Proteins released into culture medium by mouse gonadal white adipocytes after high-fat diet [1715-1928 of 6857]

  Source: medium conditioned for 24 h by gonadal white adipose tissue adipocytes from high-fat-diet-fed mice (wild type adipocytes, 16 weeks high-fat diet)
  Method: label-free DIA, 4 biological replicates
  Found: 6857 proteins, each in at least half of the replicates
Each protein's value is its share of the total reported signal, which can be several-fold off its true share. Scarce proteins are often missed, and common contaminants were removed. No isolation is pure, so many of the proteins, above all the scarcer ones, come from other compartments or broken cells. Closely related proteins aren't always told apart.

1715. Kpna6 [O35345] — 60 ppm, known location: cytoplasm
1716. Copg2 [Q9QXK3] — 60 ppm, known location: cytoplasm and cytosol
1717. Pdcd6 [P12815] — 60 ppm, known location: endoplasmic reticulum and cytoplasmic vesicle
1718. Safb [D3YXK2] — 60 ppm, known location: nucleus
1719. Mob4 [Q6PEB6] — 60 ppm, known location: cytoplasm and perinuclear region
1720. Lsm2 [O35900] — 60 ppm, known location: nucleus
1721. Ddah2 [Q99LD8] — 60 ppm, known location: cytoplasm and mitochondrion
1722. Steap4 [Q923B6] — 60 ppm, known location: cell membrane and Golgi
1723. Plcb1 [Q9Z1B3] — 60 ppm, known location: nucleus and cytoplasm
1724. Ndufb3 [Q9CQZ6] — 60 ppm, known location: mitochondrion
1725. Vps18 [Q8R307] — 59 ppm, known location: late endosome membrane and lysosome
1726. Ssrp1 [Q08943] — 59 ppm, known location: nucleus and chromosome
1727. Timm50 [Q9D880] — 59 ppm, known location: mitochondrion
1728. Pald1 [P70261] — 59 ppm, known location: cytoplasm and cytosol
1729. Apod [P51910] — 59 ppm, known location: secreted
1730. Wnk1 [P83741] — 59 ppm, known location: cytoplasm and nucleus
1731. Vps25 [Q9CQ80] — 59 ppm, known location: cytoplasm and endosome membrane
1732. Wipf1 [Q8K1I7] — 59 ppm, known location: cytoplasmic vesicle and cytoplasm
1733. Sec13 [Q9D1M0] — 59 ppm, known location: cytoplasmic vesicle and copii-coated vesicle membrane
1734. Ndufs8 [Q8K3J1] — 59 ppm, known location: mitochondrion
1735. Kdsr [Q6GV12] — 59 ppm, known location: endoplasmic reticulum
1736. Glmp [Q9JHJ3] — 59 ppm, known location: lysosome
1737. Npc1 [O35604] — 59 ppm, known location: late endosome membrane and lysosome
1738. Sdsl [Q8R238] — 59 ppm
1739. Cpne1 [Q8C166] — 59 ppm, known location: nucleus and cytoplasm
1740. Pfdn2 [O70591] — 59 ppm, known location: nucleus and cytoplasm
1741. Smarcc2 [Q6PDG5] — 59 ppm, known location: nucleus
1742. Mme [Q61391] — 59 ppm, known location: cell membrane
1743. Tsr2 [Q8C8T8] — 59 ppm
1744. Ndufc2 [Q9CQ54] — 59 ppm, known location: mitochondrion
1745. Carhsp1 [Q9CR86] — 58 ppm, known location: cytoplasm and p-body
1746. Bag6 [Q9Z1R2] — 58 ppm, known location: cytoplasm and cytosol
1747. Snrpa1 [P57784] — 58 ppm, known location: nucleus
1748. Rabif [Q91X96] — 58 ppm
1749. Pin1 [Q9QUR7] — 58 ppm, known location: nucleus and cytoplasm
1750. Ube2j1 [Q9JJZ4] — 58 ppm, known location: endoplasmic reticulum
1751. Glg1 [Q61543] — 58 ppm, known location: cell membrane and Golgi
1752. Cfp [P11680] — 58 ppm, known location: secreted
1753. Tmed7 [D3YZZ5] — 58 ppm
1754. Mri1 [Q9CQT1] — 58 ppm, known location: cytoplasm and nucleus
1755. Spcs1 [Q9D958] — 58 ppm, known location: endoplasmic reticulum
1756. Plau [P06869] — 58 ppm, known location: secreted
1757. Asns [Q61024] — 58 ppm
1758. Gtf2a1 [Q99PM3] — 58 ppm, known location: nucleus
1759. Rhog [P84096] — 58 ppm, known location: cell membrane
1760. H2ac21 [Q64522] — 57 ppm, known location: nucleus and chromosome
1761. Akr1b10 [G5E895] — 57 ppm
1762. Cops5 [O35864] — 57 ppm, known location: cytoplasm and cytosol
1763. Drap1 [Q9D6N5] — 57 ppm, known location: nucleus
1764. Naglu [O88325] — 57 ppm
1765. Ugt1a6b [K9J7B2] — 57 ppm
1766. Spcs2 [Q9CYN2] — 57 ppm, known location: endoplasmic reticulum
1767. Pde2a [Q922S4] — 57 ppm, known location: cytoplasm and mitochondrion
1768. Pfkl [P12382] — 57 ppm, known location: cytoplasm
1769. Ipo7 [Q9EPL8] — 57 ppm, known location: cytoplasm and nucleus
1770. Serpinb6b [O08804] — 57 ppm
1771. Mapre2 [Q8R001] — 57 ppm, known location: cytoplasm and cytoskeleton
1772. Ilvbl [Q8BU33] — 57 ppm, known location: endoplasmic reticulum
1773. Ggt5 [Q9Z2A9] — 57 ppm, known location: membrane
1774. Sec24d [Q6NXL1] — 57 ppm
1775. Vta1 [Q9CR26] — 57 ppm, known location: cytoplasm and endosome membrane
1776. Catspere2 [A0A0A6YXX9] — 57 ppm
1777. Dctn3 [Q9Z0Y1] — 57 ppm, known location: cytoplasm and cytoskeleton
1778. Aldh16a1 [Q571I9] — 57 ppm
1779. Sh3bgrl2 [Q8BG73] — 57 ppm, known location: nucleus
1780. Mia3 [Q8BI84] — 57 ppm, known location: endoplasmic reticulum
1781. Tagln [P37804] — 56 ppm, known location: cytoplasm
1782. Ampd2 [Q9DBT5] — 56 ppm
1783. Derl1 [Q99J56] — 56 ppm, known location: endoplasmic reticulum
1784. Abhd11 [Q8K4F5] — 56 ppm, known location: mitochondrion
1785. Nop58 [Q6DFW4] — 56 ppm, known location: nucleus and nucleolus
1786. Bscl2 [Q9Z2E9] — 56 ppm, known location: endoplasmic reticulum and lipid droplet
1787. Cops2 [P61202] — 56 ppm, known location: cytoplasm and nucleus
1788. Jakmip3 [Q5DTN8] — 56 ppm, known location: Golgi
1789. Csrp1 [P97315] — 56 ppm, known location: nucleus
1790. Rbm3 [O89086] — 56 ppm, known location: nucleus and cytoplasm
1791. Dhrs4 [Q99LB2] — 56 ppm, known location: peroxisome
1792. Cryz [P47199] — 56 ppm, known location: cytoplasm
1793. Ptbp3 [Q8BHD7] — 56 ppm
1794. Git2 [Q9JLQ2] — 56 ppm
1795. Oxr1 [Q4KMM3] — 56 ppm, known location: mitochondrion and nucleus
1796. Spr [Q64105] — 56 ppm, known location: cytoplasm
1797. Acrbp [Q3V140] — 56 ppm, known location: cytoplasmic vesicle and secretory vesicle
1798. Hsd17b8 [P50171] — 56 ppm, known location: mitochondrion
1799. Rab3d [P35276] — 56 ppm, known location: cell membrane
1800. Pmm2 [Q9Z2M7] — 56 ppm, known location: cytoplasm
1801. Cracdl [E9Q3M9] — 56 ppm
1802. Nudt3 [Q9JI46] — 56 ppm, known location: cytoplasm and nucleus
1803. Aif1 [O70200] — 56 ppm, known location: cytoplasm and cytoskeleton
1804. Rpl26 [P61255] — 56 ppm, known location: cytoplasm
1805. Sptb [P15508] — 56 ppm, known location: cytoplasm and cytoskeleton
1806. Pfdn6 [Q03958] — 56 ppm
1807. Ndrg1 [Q62433] — 55 ppm, known location: cytoplasm and cytosol
1808. Vps45 [P97390] — 55 ppm, known location: Golgi and endosome membrane
1809. Lims1 [Q99JW4] — 55 ppm, known location: cell junction and focal adhesion
1810. Hydin [Q80W93] — 55 ppm, known location: cell projection and cilium
1811. Pts [Q9R1Z7] — 55 ppm
1812. Dpy19l1 [A6X919] — 55 ppm, known location: endoplasmic reticulum
1813. Pla2g15 [Q8VEB4] — 55 ppm, known location: secreted and lysosome
1814. Ptgr3 [Q8BGC4] — 55 ppm, known location: peroxisome
1815. Parp1 [P11103] — 55 ppm, known location: chromosome and nucleus
1816. Vkorc1l1 [Q6TEK5] — 55 ppm, known location: endoplasmic reticulum
1817. Hint2 [Q9D0S9] — 55 ppm, known location: mitochondrion
1818. Nup93 [Q8BJ71] — 55 ppm, known location: nucleus and nuclear pore complex
1819. Klhdc7a [A2APT9] — 55 ppm, known location: membrane
1820. Eloc [P83940] — 55 ppm, known location: nucleus
1821. Nt5c [Q9JM14] — 55 ppm, known location: cytoplasm
1822. Spats1 [A2RRY8] — 55 ppm
1823. Armc1 [Q9D7A8] — 55 ppm, known location: cytoplasm and mitochondrion
1824. Cyp20a1 [Q8BKE6] — 55 ppm, known location: membrane
1825. Fam3c [Q91VU0] — 55 ppm, known location: secreted and cytoplasmic vesicle
1826. Pcyt1a [P49586] — 55 ppm, known location: cytoplasm and cytosol
1827. Zbtb8os [Q505B7] — 55 ppm
1828. Fat1 [A0A087WRT4] — 55 ppm
1829. Slc66a3 [Q8C6U2] — 55 ppm, known location: membrane
1830. Pik3c2g [O70167] — 54 ppm, known location: membrane
1831. Ssbp1 [Q9CYR0] — 54 ppm, known location: mitochondrion
1832. Myadm [O35682] — 54 ppm, known location: membrane
1833. Scly [Q9JLI6] — 54 ppm, known location: cytoplasm and cytosol
1834. Stk24 [Q99KH8] — 54 ppm, known location: cytoplasm and nucleus
1835. Emc7 [Q9EP72] — 54 ppm, known location: endoplasmic reticulum
1836. Pnn [O35691] — 54 ppm, known location: nucleus and cell junction
1837. Timm9 [Q9WV98] — 54 ppm, known location: mitochondrion
1838. Yipf5 [Q9EQQ2] — 54 ppm, known location: Golgi and cytoplasmic vesicle
1839. Gna11 [P21278] — 54 ppm, known location: cell membrane and cytoplasm
1840. Thop1 [Q8C1A5] — 54 ppm, known location: cytoplasm
1841. Nudt16 [Q6P3D0] — 54 ppm, known location: nucleus and nucleolus
1842. Qsox1 [Q8BND5] — 54 ppm, known location: Golgi and secreted
1843. Cryzl1 [Q921W4] — 54 ppm, known location: early endosome
1844. Cd34 [Q64314] — 54 ppm, known location: membrane
1845. Ckap5 [A2AGT5] — 54 ppm, known location: cytoplasm and cytoskeleton
1846. Farsa [Q8C0C7] — 54 ppm, known location: cytoplasm
1847. Rdh11 [Q9QYF1] — 54 ppm, known location: endoplasmic reticulum
1848. Rusf1 [Q91W34] — 53 ppm, known location: membrane
1849. Ezr [P26040] — 53 ppm, known location: apical cell membrane and cell projection
1850. Endod1 [Q8C522] — 53 ppm, known location: secreted
1851. Luc7l3 [Q5SUF2] — 53 ppm, known location: nucleus
1852. Lamtor1 [Q9CQ22] — 53 ppm, known location: lysosome and late endosome membrane
1853. Psph [Q99LS3] — 53 ppm, known location: cytoplasm and cytosol
1854. Rab11fip5 [Q8R361] — 53 ppm, known location: cytoplasm and recycling endosome membrane
1855. Acot9 [Q9R0X4] — 53 ppm, known location: mitochondrion
1856. Folr2 [Q05685] — 53 ppm, known location: cell membrane
1857. Ckmt2 [Q6P8J7] — 53 ppm, known location: mitochondrion
1858. Atp2b4 [Q6Q477] — 53 ppm, known location: membrane and cell projection
1859. Ankfy1 [Q810B6] — 53 ppm, known location: cytoplasm and endosome membrane
1860. Il6 [P08505] — 53 ppm, known location: secreted
1861. Cryzl2 [Q3UNZ8] — 53 ppm
1862. Nenf [Q9CQ45] — 53 ppm, known location: secreted and extracellular space
1863. Cops6 [O88545] — 53 ppm, known location: cytoplasm and nucleus
1864. Cpsf6 [Q6NVF9] — 53 ppm, known location: nucleus and nucleoplasm
1865. Irf2bpl [Q8K3X4] — 53 ppm, known location: nucleus
1866. Lnpep [Q8C129] — 53 ppm, known location: cell membrane and endomembrane system
1867. Adissp [F8WIU1] — 53 ppm
1868. Metap2 [O08663] — 53 ppm, known location: cytoplasm
1869. Dnajc3 [Q91YW3] — 53 ppm, known location: endoplasmic reticulum
1870. Gstt1 [Q64471] — 53 ppm, known location: cytoplasm and nucleus
1871. Ddi2 [A2ADY9] — 53 ppm, known location: cytoplasm and cytosol
1872. Tomm22 [Q9CPQ3] — 53 ppm, known location: mitochondrion
1873. Farsb [Q9WUA2] — 53 ppm, known location: cytoplasm
1874. Sf3a1 [Q8K4Z5] — 53 ppm, known location: nucleus
1875. Aimp2 [Q8R010] — 52 ppm, known location: cytoplasm and cytosol
1876. Rprd1b [Q9CSU0] — 52 ppm, known location: nucleus
1877. Pex14 [Q9R0A0] — 52 ppm, known location: peroxisome
1878. Rpia [P47968] — 52 ppm
1879. Hdlbp [Q8VDJ3] — 52 ppm, known location: cytoplasm and nucleus
1880. Fcer1g [P20491] — 52 ppm, known location: cell membrane
1881. Nudt2 [P56380] — 52 ppm
1882. Mfap2 [P55002] — 52 ppm, known location: secreted and extracellular space
1883. Iars1 [Q8BU30] — 52 ppm, known location: cytoplasm and cytosol
1884. Tnc [Q80YX1] — 52 ppm, known location: secreted and extracellular space
1885. Jam3 [Q9D8B7] — 52 ppm, known location: cell membrane and cell junction
1886. Pgghg [Q8BP56] — 52 ppm
1887. Ndufs4 [Q9CXZ1] — 52 ppm, known location: mitochondrion
1888. Atl2 [Q6PA06] — 52 ppm, known location: endoplasmic reticulum
1889. Sh3kbp1 [Q8R550] — 52 ppm, known location: cytoplasm and cytoskeleton
1890. Hmgb2 [P30681] — 52 ppm, known location: nucleus and chromosome
1891. Prmt1 [Q9JIF0] — 52 ppm, known location: nucleus and nucleoplasm
1892. Ufsp2 [Q99K23] — 52 ppm, known location: endoplasmic reticulum and cytoplasm
1893. Gba1 [P17439] — 52 ppm, known location: lysosome
1894. Commd4 [Q9CQ02] — 52 ppm, known location: cytoplasm and nucleus
1895. Man2a1 [P27046] — 52 ppm, known location: Golgi
1896. Ubl3 [Q9Z2M6] — 52 ppm, known location: cell membrane
1897. Ubl4a [P21126] — 52 ppm, known location: cytoplasm and cytosol
1898. Galnt2 [Q6PB93] — 52 ppm, known location: Golgi and secreted
1899. Uba2 [Q9Z1F9] — 52 ppm, known location: cytoplasm and nucleus
1900. Ppbp [Q9EQI5] — 52 ppm
1901. Rab18 [P35293] — 52 ppm, known location: endoplasmic reticulum and Golgi
1902. Mmrn2 [A6H6E2] — 52 ppm, known location: secreted and extracellular space
1903. Ap1m1 [P35585] — 52 ppm, known location: Golgi and cytoplasmic vesicle
1904. Bckdhb [Q6P3A8] — 52 ppm, known location: mitochondrion
1905. Snw1 [Q9CSN1] — 52 ppm, known location: nucleus
1906. Tnxb [A0A5F8MPH8] — 51 ppm
1907. Ndufb5 [Q9CQH3] — 51 ppm, known location: mitochondrion
1908. Gnai3 [Q9DC51] — 51 ppm, known location: cytoplasm and cell membrane
1909. Fyb1 [O35601] — 51 ppm, known location: cytoplasm and nucleus
1910. Nhlrc2 [Q8BZW8] — 51 ppm, known location: cytoplasm and cytosol
1911. Peak1 [Q69Z38] — 51 ppm, known location: cytoplasm and cytoskeleton
1912. Txnrd3 [Q99MD6] — 51 ppm, known location: cytoplasm and nucleus
1913. Pfn2 [Q9JJV2] — 51 ppm, known location: cytoplasm and cytoskeleton
1914. Ndufv1 [Q91YT0] — 51 ppm, known location: mitochondrion
1915. Hacd2 [Q9D3B1] — 51 ppm, known location: endoplasmic reticulum
1916. Cyfip1 [Q7TMB8] — 51 ppm, known location: cytoplasm and perinuclear region
1917. Afdn [Q9QZQ1] — 51 ppm, known location: cell junction and adherens junction
1918. Ogn [Q62000] — 51 ppm, known location: secreted and extracellular space
1919. Arvcf [P98203] — 51 ppm, known location: cell junction and adherens junction
1920. Kcnab2 [P62482] — 51 ppm, known location: cytoplasm and membrane
1921. Ppp6r1 [Q7TSI3] — 51 ppm, known location: cytoplasm
1922. Cnksr1 [A2A9K7] — 51 ppm
1923. Bag1 [Q60739] — 51 ppm, known location: nucleus and cytoplasm
1924. Preb [Q9WUQ2] — 51 ppm, known location: endoplasmic reticulum and nucleus
1925. Dusp3 [Q9D7X3] — 51 ppm, known location: nucleus and cytoplasm
1926. Acadsb [Q9DBL1] — 51 ppm, known location: mitochondrion
1927. Usp9x [P70398] — 51 ppm, known location: cytoplasm and cytosol
1928. Prkcd [P28867] — 51 ppm, known location: cytoplasm and perinuclear region